# Homo sapiens TRAPPC2B (Trafficking protein particle complex subunit 2B)

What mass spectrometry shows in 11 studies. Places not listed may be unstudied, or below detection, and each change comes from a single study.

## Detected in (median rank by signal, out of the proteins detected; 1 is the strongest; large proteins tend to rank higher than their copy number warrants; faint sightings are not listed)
* double-positive cells [#2100 of 5800 (1 study)]
* neurons [#2100 of 5800 (1 study)]
* neural progenitor cells [#2800 of 5700 (1 study)]
* A673 cells [#3600 of 6300 (1 study)]
* U2OS cells [#4100 of 6700 (1 study)]
* MCF10A cells [#3900 of 5600 (1 study)]
* MEL202 R625G-DEG cells [#4700 of 7900 (1 study)]
* dermal microvascular endothelial cells [#4500 of 6500 (1 study)]
* HCT116 cells [#4900 of 7500 (2 studies, 4000 to 5800)]
* SH-SY5Y cells [#6300 of 9400 (1 study)]
* SK-MEL-28 cells [#7000 of 11000 (1 study)]
* HEK293 cells [#7200 of 11000 (1 study)]

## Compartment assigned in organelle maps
* cytosol [A549 cells]

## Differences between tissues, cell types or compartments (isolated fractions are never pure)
* Homo sapiens; hSYN1::dTomato+ neurons vs SOX2::EGFP+ progenitors at day 40: 1.4× higher (n=3)
* Homo sapiens; hSYN1::dTomato+ neurons vs SOX2::EGFP+ progenitors at day 60: 1.3× higher (n=3)

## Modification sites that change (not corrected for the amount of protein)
* S119 phosphorylation (P0DI82): human RPE-1 retinal pigment epithelial cells; DYRK1A(WT)-SFB overexpression vs parental: 1.7× lower (n=4)
* S119 phosphorylation (P0DI82): human RPE-1 retinal pigment epithelial cells; kinase-dead DYRK1A(K188R)-SFB vs wild-type DYRK1A-SFB overexpression: 1.8× higher (n=4)